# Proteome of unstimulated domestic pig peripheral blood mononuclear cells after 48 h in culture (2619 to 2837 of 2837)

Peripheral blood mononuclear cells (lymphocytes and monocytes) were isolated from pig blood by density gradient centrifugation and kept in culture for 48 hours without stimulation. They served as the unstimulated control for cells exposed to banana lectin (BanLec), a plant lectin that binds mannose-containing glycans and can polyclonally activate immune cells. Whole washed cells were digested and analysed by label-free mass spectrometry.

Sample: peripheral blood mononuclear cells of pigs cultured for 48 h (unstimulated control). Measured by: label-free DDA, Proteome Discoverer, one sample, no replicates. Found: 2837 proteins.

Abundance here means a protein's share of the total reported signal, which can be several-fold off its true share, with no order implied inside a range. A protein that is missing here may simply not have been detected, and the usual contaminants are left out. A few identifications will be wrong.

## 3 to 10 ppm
- AACS (AACS HGNC Symbol) [ENSSSCP00000010417]
- ACACB (ACACB HGNC Symbol) [ENSSSCP00000010604]
- ACAD9 (ACAD9 HGNC Symbol) [ENSSSCP00000027866]
- AFTPH (AFTPH HGNC Symbol) [ENSSSCP00000025768]
- APPL2 [ENSSSCP00000000895]
- ARFGEF1 (ARFGEF1 HGNC Symbol) [ENSSSCP00000030911]
- ASUN (ASUN HGNC Symbol) [ENSSSCP00000027419]
- ATAD2 (ATAD2 HGNC Symbol) [ENSSSCP00000006391]
- ATG5 (ATG5 HGNC Symbol) [ENSSSCP00000004717]
- ATRX (ATRX HGNC Symbol) [ENSSSCP00000030840]
- BMS1 (BMS1 HumanOrth) [ENSSSCP00000025609]
- BRD2 [ENSSSCP00000001595]
- BRD7 (BRD7 HGNC Symbol) [ENSSSCP00000019491]
- BTAF1 (BTAF1 HumanOrth) [ENSSSCP00000011156]
- C11orf68 (C11orf68 HGNC Symbol) [ENSSSCP00000013787]
- CAMK1D (CAMK1D HumanOrth) [ENSSSCP00000025648]
- CLASP2 (CLASP2 HGNC Symbol) [ENSSSCP00000011984]
- COASY (COASY UniProtKB Gene Name) [ENSSSCP00000018433]
- CSTF2T (CSTF2T HGNC Symbol) [ENSSSCP00000011119]
- CSTF3 (CSTF3 HumanOrth) [ENSSSCP00000025393]
- DCAF8 (DCAF8 HumanOrth) [ENSSSCP00000006811]
- DDX56 (DDX56 HGNC Symbol) [ENSSSCP00000017735]
- DHRS7 (DHRS7 HGNC Symbol) [ENSSSCP00000005463]
- DHX36 [ENSSSCP00000021911]
- DNAJC3 (DNAJC3 HGNC Symbol) [ENSSSCP00000021430]
- DUSP3 (DUSP3 HGNC Symbol) [ENSSSCP00000021901]
- DUT (DUT HGNC Symbol) [ENSSSCP00000022762]
- EDC3 (EDC3 HGNC Symbol) [ENSSSCP00000002082]
- EIF2D (EIF2D HGNC Symbol) [ENSSSCP00000016590]
- GNL2 (GNL2 HGNC Symbol) [ENSSSCP00000024583]
- GPKOW (GPKOW HGNC Symbol) [ENSSSCP00000013080]
- GTF2F1 (GTF2F1 HGNC Symbol) [ENSSSCP00000014385]
- GTF3C4 (GTF3C4 HGNC Symbol) [ENSSSCP00000006140]
- HDAC10 (HDAC10 HumanOrth) [ENSSSCP00000001039]
- IL2RA (IL2RA HGNC Symbol) [ENSSSCP00000023036]
- INTS1 (INTS1 HumanOrth) [ENSSSCP00000008071]
- IRGQ (IRGQ HGNC Symbol) [ENSSSCP00000022114]
- KIF22 (KIF22 HGNC Symbol) [ENSSSCP00000025711]
- KLC4 (KLC4 HGNC Symbol) [ENSSSCP00000001803]
- LACTB (LACTB HGNC Symbol) [ENSSSCP00000004928]
- LSM1 (LSM1 HGNC Symbol) [ENSSSCP00000021875]
- MCCC1 (MCCC1 HGNC Symbol) [ENSSSCP00000027334]
- MCCC2 (MCCC2 HumanOrth) [ENSSSCP00000017980]
- MMTAG2 (MMTAG2 m-curated) [ENSSSCP00000014876]
- MPC2 (MPC2 HGNC Symbol) [ENSSSCP00000006721]
- MPHOSPH10 (MPHOSPH10 HGNC Symbol) [ENSSSCP00000005219]
- MRPL17 (MRPL17 HGNC Symbol) [ENSSSCP00000027865]
- MRPS23 (MRPS23 HumanOrth) [ENSSSCP00000018679]
- MRPS31 (MRPS31 HGNC Symbol) [ENSSSCP00000010002]
- MRPS35 (MRPS35 HGNC Symbol) [ENSSSCP00000000577]
- NCF1 (NCF1 HGNC Symbol) [ENSSSCP00000008248]
- NISCH (NISCH HGNC Symbol) [ENSSSCP00000012194]
- PDS5B (PDS5B HumanOrth) [ENSSSCP00000009975]
- PEX19 (PEX19 Clone-based (Vega)) [ENSSSCP00000026696]
- PGM3 [ENSSSCP00000004806]
- PLOD3 (PLOD3 HGNC Symbol) [ENSSSCP00000020951]
- PLRG1 (PLRG1 HumanOrth) [ENSSSCP00000009600]
- PNPO (PNPO HGNC Symbol) [ENSSSCP00000018571]
- PPIL2 (PPIL2 HGNC Symbol) [ENSSSCP00000010756]
- PQBP1 [ENSSSCP00000023517]
- PSMG2 (PSMG2 HumanOrth) [ENSSSCP00000023478]
- RAB19 (RAB19 HGNC Symbol) [ENSSSCP00000017481]
- RBM19 (RBM19 HGNC Symbol) [ENSSSCP00000010533]
- RFC3 (RFC3 HGNC Symbol) [ENSSSCP00000009979]
- RGS14 (RGS14 HGNC Symbol) [ENSSSCP00000014928]
- RP2 (RP2 HGNC Symbol) [ENSSSCP00000020213]
- SKIV2L (SKIV2L HGNC Symbol) [ENSSSCP00000001524]
- SLTM (SLTM HumanOrth) [ENSSSCP00000004949]
- SP1 (SP1 HGNC Symbol) [ENSSSCP00000000286]
- TBL2 (TBL2 HGNC Symbol) [ENSSSCP00000008233]
- THUMPD2 (THUMPD2 HGNC Symbol) [ENSSSCP00000009038]
- TMEM214 (TMEM214 HGNC Symbol) [ENSSSCP00000009124]
- TRIM5 (TRIM5 Clone-based (Vega)) [ENSSSCP00000015599]
- UBE2G1 (UBE2G1 HGNC Symbol) [ENSSSCP00000018938]
- UBE3A (UBE3A HGNC Symbol) [ENSSSCP00000005203]
- UHRF1 (UHRF1 HumanOrth) [ENSSSCP00000014364]
- USP24 (USP24 HGNC Symbol) [ENSSSCP00000023119]
- UTP14A (UTP14A HumanOrth) [ENSSSCP00000013453]
- VPS45 (VPS45 HGNC Symbol) [ENSSSCP00000007103]
- VTI1B (VTI1B HGNC Symbol) [ENSSSCP00000002492]
- WDR4 (WDR4 HGNC Symbol) [ENSSSCP00000021414]
- WDR55 (WDR55 HGNC Symbol) [ENSSSCP00000015289]
- WNK4 (WNK4 HGNC Symbol) [ENSSSCP00000018422]
- YARS2 (YARS2 HumanOrth) [ENSSSCP00000019486]
- YLPM1 (YLPM1 HumanOrth) [ENSSSCP00000002569]

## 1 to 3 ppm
- AATF (AATF HGNC Symbol) [ENSSSCP00000018747]
- ABCF3 [ENSSSCP00000021222]
- ABHD11 (ABHD11 HGNC Symbol) [ENSSSCP00000008239]
- ABI3 (ABI3 HGNC Symbol) [ENSSSCP00000021220]
- ACTR10 (Actin-related protein 10) [I3LHK5]
- ARMC1 (ARMC1 HGNC Symbol) [ENSSSCP00000006631]
- ASF1B [ENSSSCP00000014642]
- BAZ1A (BAZ1A HGNC Symbol) [ENSSSCP00000002139]
- BRAT1 (BRAT1 HGNC Symbol) [ENSSSCP00000008076]
- CCDC43 (CCDC43 HumanOrth) [ENSSSCP00000018386]
- CCDC50 (CCDC50 HGNC Symbol) [ENSSSCP00000012588]
- CCZ1B (CCZ1B HumanOrth) [ENSSSCP00000020042]
- CDC123 (CDC123 HumanOrth) [ENSSSCP00000011851]
- CDC40 (CDC40 HGNC Symbol) [ENSSSCP00000004751]
- CDK9 [ENSSSCP00000006022]
- CLIC4 (CLIC4 HGNC Symbol) [ENSSSCP00000020422]
- CLNS1A (CLNS1A HGNC Symbol) [ENSSSCP00000015801]
- COIL (COIL HGNC Symbol) [ENSSSCP00000018668]
- COMMD8 (COMMD8 HGNC Symbol) [ENSSSCP00000027167]
- CTAGE5 (CTAGE5 HumanOrth) [ENSSSCP00000005359]
- DDX47 (DDX47 HGNC Symbol) [ENSSSCP00000020588]
- DDX54 (DDX54 HGNC Symbol) [ENSSSCP00000010542]
- DHPS (DHPS HGNC Symbol) [ENSSSCP00000014593]
- DHX16 (DHX16 HGNC Symbol) [ENSSSCP00000001456]
- DHX30 (DHX30 HGNC Symbol) [ENSSSCP00000012095]
- DIMT1 (DIMT1 HGNC Symbol) [ENSSSCP00000025086]
- DNAAF5 (DNAAF5 m-curated) [ENSSSCP00000008056]
- DNMT3A (DNMT3A HGNC Symbol) [ENSSSCP00000019203]
- FAM208A (FAM208A HGNC Symbol) [ENSSSCP00000025328]
- FAM49A (FAM49A HGNC Symbol) [ENSSSCP00000009186]
- FXR2 (FXR2 HGNC Symbol) [ENSSSCP00000019019]
- GCC2 (GCC2 HGNC Symbol) [ENSSSCP00000008689]
- GGH (GGH HGNC Symbol) [ENSSSCP00000006638]
- GHDC [ENSSSCP00000018444]
- GLMP (GLMP m-curated) [ENSSSCP00000006915]
- GNPNAT1 (GNPNAT1 HGNC Symbol) [ENSSSCP00000005418]
- HECA (HECA HGNC Symbol) [ENSSSCP00000004477]
- HTT (HTT m-curated) [ENSSSCP00000009271]
- IMP4 (IMP4 HumanOrth) [ENSSSCP00000023771]
- IPO8 (IPO8 HGNC Symbol) [ENSSSCP00000000564]
- ITPR2 (ITPR2 HumanOrth) [ENSSSCP00000000585]
- JMJD6 (JMJD6 HGNC Symbol) [ENSSSCP00000019843]
- KIAA0196 (KIAA0196 HGNC Symbol) [ENSSSCP00000006377]
- KPNA6 (KPNA6 HumanOrth) [ENSSSCP00000026146]
- LRBA (LRBA HumanOrth) [ENSSSCP00000009625]
- LRCH3 (LRCH3 HGNC Symbol) [ENSSSCP00000012625]
- LTN1 (LTN1 HGNC Symbol) [ENSSSCP00000020792]
- MACPTBP3 (MACPTBP3 m-curated) [ENSSSCP00000013870]
- MAVS (MAVS HGNC Symbol) [ENSSSCP00000007605]
- MCU (MCU HGNC Symbol) [ENSSSCP00000010970]
- MED17 (MED17 HGNC Symbol) [ENSSSCP00000015871]
- MLH1 (MLH1 HGNC Symbol) [ENSSSCP00000027336]
- MROH1 (MROH1 HGNC Symbol) [ENSSSCP00000006330]
- MRPL4 (MRPL4 HGNC Symbol) [ENSSSCP00000014519]
- MRPS25 (MRPS25 HGNC Symbol) [ENSSSCP00000019800]
- MRPS7 (MRPS7 HGNC Symbol) [ENSSSCP00000018233]
- MRPS9 (MRPS9 HumanOrth) [ENSSSCP00000027607]
- MTOR (MTOR m-curated) [ENSSSCP00000003699]
- MVK (MVK HGNC Symbol) [ENSSSCP00000010598]
- MYO1E (MYO1E HGNC Symbol) [ENSSSCP00000004942]
- NANP (NANP HGNC Symbol) [ENSSSCP00000025923]
- NDUFS4 (NDUFS4 HGNC Symbol) [ENSSSCP00000017902]
- NFYA (NFYA HumanOrth) [ENSSSCP00000001745]
- NIPBL (NIPBL HGNC Symbol) [ENSSSCP00000017843]
- NOL9 (NOL9 HGNC Symbol) [ENSSSCP00000021528]
- NUBP2 (NUBP2 HGNC Symbol) [ENSSSCP00000008558]
- NUDT1 (NUDT1 HGNC Symbol) [ENSSSCP00000024759]
- ORC3 (ORC3 HGNC Symbol) [ENSSSCP00000004650]
- OTULIN (OTULIN m-curated) [ENSSSCP00000017778]
- PARS2 (PARS2 HGNC Symbol) [ENSSSCP00000004159]
- PFKFB3 (PFKFB3 HGNC Symbol) [ENSSSCP00000011873]
- PI4K2A (PI4K2A HumanOrth) [ENSSSCP00000011214]
- PIH1D1 (PIH1D1 HGNC Symbol) [ENSSSCP00000003436]
- PIK3C3 (PIK3C3 HGNC Symbol) [ENSSSCP00000004057]
- POGZ (POGZ HGNC Symbol) [ENSSSCP00000007061]
- POLA2 (POLA2 HGNC Symbol) [ENSSSCP00000013821]
- POLE3 (POLE3 HGNC Symbol) [ENSSSCP00000005874]
- PRUNE (PRUNE HGNC Symbol) [ENSSSCP00000007082]
- PTCD3 (PTCD3 HGNC Symbol) [ENSSSCP00000028455]
- PUS10 (PUS10 HGNC Symbol) [ENSSSCP00000008951]
- PYM1 (PYM1 m-curated) [ENSSSCP00000000386]
- RAB3GAP1 (RAB3GAP1 HGNC Symbol) [ENSSSCP00000016636]
- RPAP3 (RPAP3 HGNC Symbol) [ENSSSCP00000019881]
- RQCD1 (RQCD1 HGNC Symbol) [ENSSSCP00000017156]
- RRP7A (RRP7A HGNC Symbol) [ENSSSCP00000025744]
- SCAF1 (SCAF1 HGNC Symbol) [ENSSSCP00000003451]
- SCAF11 (SCAF11 HGNC Symbol) [ENSSSCP00000023579]
- SEC63 (SEC63 HGNC Symbol) [ENSSSCP00000004730]
- SEL1L (SEL1L HGNC Symbol) [ENSSSCP00000002616]
- SEPT8 (SEPT8 HGNC Symbol) [ENSSSCP00000015196]
- SLC16A3 (SLC16A3 HGNC Symbol) [ENSSSCP00000026203]
- SPOCK2 (SPOCK2 HumanOrth) [ENSSSCP00000010963]
- STAT4 [ENSSSCP00000017012]
- Sus (Sus scrofa primase, DNA, polypeptide 2 (58kDa) (PRIM2), mRNA.) [ENSSSCP00000001621]
- TBX21 (TBX21 HGNC Symbol) [ENSSSCP00000018565]
- TEX10 (TEX10 HGNC Symbol) [ENSSSCP00000005785]
- THUMPD3 (THUMPD3 HGNC Symbol) [ENSSSCP00000012300]
- TOE1 (TOE1 HGNC Symbol) [ENSSSCP00000004233]
- TOR1A (TOR1A m-curated) [ENSSSCP00000025520]
- TRAF3IP3 (TRAF3IP3 HGNC Symbol) [ENSSSCP00000026720]
- TRAPPC6B (TRAPPC6B HGNC Symbol) [ENSSSCP00000005363]
- TRIP10 (TRIP10 HumanOrth) [ENSSSCP00000014403]
- TRMT1L (TRMT1L HGNC Symbol) [ENSSSCP00000023028]
- TUBGCP2 (TUBGCP2 HGNC Symbol) [ENSSSCP00000011485]
- UAP1 (UAP1 HGNC Symbol) [ENSSSCP00000006759]
- UBE2G2 (UBE2G2 HGNC Symbol) [ENSSSCP00000024078]
- UIMC1 (UIMC1 HGNC Symbol) [ENSSSCP00000026135]
- UTP3 (UTP3 HGNC Symbol) [ENSSSCP00000023124]
- UTP6 (UTP6 HGNC Symbol) [ENSSSCP00000018800]
- VKORC1 (VKORC1 HumanOrth) [ENSSSCP00000008292]
- VPS39 (VPS39 HGNC Symbol) [ENSSSCP00000005101]
- VWF (VWF HGNC Symbol) [ENSSSCP00000000759]
- WAC (WAC HGNC Symbol) [ENSSSCP00000011747]
- WDR36 (WDR36 HGNC Symbol) [ENSSSCP00000015104]
- WIPF1 (WIPF1 HGNC Symbol) [ENSSSCP00000019205]
- WRNIP1 (WRNIP1 HGNC Symbol) [ENSSSCP00000001080]
- YME1L1 (YME1L1 HGNC Symbol) [ENSSSCP00000011802]
- ZC3H13 (ZC3H13 HGNC Symbol) [ENSSSCP00000010047]
- ZC3HC1 (ZC3HC1 HGNC Symbol) [ENSSSCP00000027411]
- ZGPAT (ZGPAT HumanOrth) [ENSSSCP00000028003]
- ZNF148 (ZNF148 m-curated) [ENSSSCP00000012630]
- ZNFX1 [ENSSSCP00000019450]

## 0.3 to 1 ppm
- DDX20 (DDX20 HGNC Symbol) [ENSSSCP00000007235]
- DOHH (DOHH HGNC Symbol) [ENSSSCP00000014326]
- GEMIN2 (GEMIN2 HumanOrth) [ENSSSCP00000005361]
- GINS4 (GINS4 HGNC Symbol) [ENSSSCP00000019954]
- HEATR5B (HEATR5B HGNC Symbol) [ENSSSCP00000009064]
- MAP2K4 (MAP2K4 HGNC Symbol) [ENSSSCP00000019092]
- MZT2B (MZT2B HumanOrth) [ENSSSCP00000010777]
- PAK1IP1 (PAK1IP1 HGNC Symbol) [ENSSSCP00000030936]
- SHCBP1 (SHCBP1 HumanOrth) [ENSSSCP00000003069]
- SLC4A7 (SLC4A7 HGNC Symbol) [ENSSSCP00000011968]
- XAB2 (XAB2 HGNC Symbol) [ENSSSCP00000014433]
- ZNF384 (ZNF384 HGNC Symbol) [ENSSSCP00000000748]